## ELMSAN1 ELM2 and SANT domain-containing protein 1, Homo sapiens

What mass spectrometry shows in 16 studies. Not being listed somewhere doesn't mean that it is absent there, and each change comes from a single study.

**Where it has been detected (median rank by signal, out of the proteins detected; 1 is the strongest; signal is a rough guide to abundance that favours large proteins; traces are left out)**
  LM2 cells: no. 1700 of 7400 (1 study)
  osteosarcoma cells: no. 2700 of 7100 (1 study)
  NALM-6 cells: no. 3100 of 8100 (1 study)
  giant cell tumor of bone cells: no. 3200 of 7000 (1 study)
  osteoblasts: no. 3400 of 7100 (1 study)
  SUM159PT cells: no. 3500 of 7200 (1 study)
  K029A cells: no. 3400 of 6600 (1 study)
  bone marrow mesenchymal stem cells: no. 3500 of 7100 (1 study)
  T-ALL cells: no. 3700 of 7500 (1 study)
  iPSC-derived astrocytes (Homo sapiens with JC polyomavirus): no. 4300 of 7600 (1 study)
  cervical squamous cell carcinoma cells: no. 4200 of 6300 (1 study)

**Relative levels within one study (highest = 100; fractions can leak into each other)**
  CCRF-HSB-2 cells 100, TMD5 cells 94, MN-60 cells 94, COG-LL-355h cells 93, down to P30-OHKUBO cells 42

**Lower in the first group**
  Q-VD-OPh vs DMSO vehicle [normal human epidermal keratinocytes cultured from neonatal foreskin]: quantified only in DMSO vehicle (n=3)

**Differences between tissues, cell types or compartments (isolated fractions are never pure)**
  nucleus vs cytosol, resting cells [Homo sapiens CD4+ T cells]: 6.6-fold higher (n=3)

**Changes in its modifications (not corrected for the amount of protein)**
  K1021 acetylation (A0A1C7CYX1): MS-275 (3 µM, 24 h) vs untreated [human HAP1 cells]: 2.5-fold higher (n=3)
  K1021 acetylation (A0A1C7CYX1): catalytically inactive HDAC2 transgene vs wild type [human HAP1 cells]: 1.6-fold higher (n=3)
  K912 acetylation (A0A1C7CYX1): MS-275 (3 µM, 24 h) vs untreated [human HAP1 cells]: 2-fold higher (n=3)
  S488 phosphorylation (A0A1C7CYX1): vvDD-IL2 vaccinia virus infection vs mock [human PANC-1 pancreatic carcinoma cells]: 1.6-fold higher (n=4)
  S661 phosphorylation (A0A0A0MSU2): SCF (8 min) vs untreated [human skin-derived mast cells cultured from skin]: 10-fold higher (n=3)
  S661 phosphorylation (A0A0A0MSU2): SCF (30 min) vs untreated [human skin-derived mast cells cultured from skin]: 15-fold higher (n=3)
  S661 phosphorylation (A0A0A0MSU2): SCF (8 min) vs untreated [human skin-derived mast cells cultured from foreskin tissue]: 10-fold higher (n=3)
  S661 phosphorylation (A0A0A0MSU2): SCF (30 min) vs untreated [human skin-derived mast cells cultured from foreskin tissue]: 15-fold higher (n=3)
  S700 phosphorylation (A0A0A0MSU2): DYRK1A(WT)-SFB overexpression vs parental [human RPE-1 retinal pigment epithelial cells]: 1.5-fold higher (n=4)
  S700 phosphorylation (A0A0A0MSU2): kinase-dead DYRK1A(K188R)-SFB vs wild-type DYRK1A-SFB overexpression [human RPE-1 retinal pigment epithelial cells]: 1.7-fold lower (n=4)
  S923 phosphorylation (A0A0A0MSU2): 1 day vs 0 min of differentiation [human pluripotent stem cells differentiating into cerebral organoids]: 1.4-fold lower (n=4)
  S923 phosphorylation (A0A0A0MSU2): 8 days vs 0 min of differentiation [human pluripotent stem cells differentiating into cerebral organoids]: 1.4-fold higher (n=4)
  S996 phosphorylation (A0A0A0MSU2): DYRK1A(WT)-SFB overexpression vs parental [human RPE-1 retinal pigment epithelial cells]: 2.5-fold lower (n=4)
  S996 phosphorylation (A0A0A0MSU2): kinase-dead DYRK1A(K188R)-SFB vs wild-type DYRK1A-SFB overexpression [human RPE-1 retinal pigment epithelial cells]: 2.4-fold higher (n=4)
  T655 phosphorylation (A0A0A0MSU2): SCF (8 min) vs untreated [human skin-derived mast cells cultured from skin]: 9.1-fold higher (n=3)
  T655 phosphorylation (A0A0A0MSU2): SCF (30 min) vs untreated [human skin-derived mast cells cultured from skin]: 11-fold higher (n=3)
  T655 phosphorylation (A0A0A0MSU2): SCF (8 min) vs untreated [human skin-derived mast cells cultured from foreskin tissue]: 9.1-fold higher (n=3)
  T655 phosphorylation (A0A0A0MSU2): SCF (30 min) vs untreated [human skin-derived mast cells cultured from foreskin tissue]: 11-fold higher (n=3)
  T698 phosphorylation (A0A0A0MSU2): DYRK1A(WT)-SFB overexpression vs parental [human RPE-1 retinal pigment epithelial cells]: 2.5-fold higher (n=4)
  T698 phosphorylation (A0A0A0MSU2): kinase-dead DYRK1A(K188R)-SFB vs wild-type DYRK1A-SFB overexpression [human RPE-1 retinal pigment epithelial cells]: 2.4-fold lower (n=4)
  T704 phosphorylation (A0A0A0MSU2): SCF (30 min) vs untreated [human skin-derived mast cells cultured from skin]: 2.7-fold higher (n=3)
  T704 phosphorylation (A0A0A0MSU2): SCF (30 min) vs untreated [human skin-derived mast cells cultured from foreskin tissue]: 2.7-fold higher (n=3)